hyal2b, Hyaluronidase in Danio rerio

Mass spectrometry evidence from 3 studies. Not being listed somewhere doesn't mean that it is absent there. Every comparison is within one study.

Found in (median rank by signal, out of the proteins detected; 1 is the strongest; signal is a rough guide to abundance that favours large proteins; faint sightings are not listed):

- ventricle [no. 2500 of 5000 (1 study)]
- atrium [no. 2700 of 5300 (1 study)]
- larval trunk [no. 3700 of 5700 (1 study)]
- PAC2 cells [no. 4300 of 6400 (1 study)]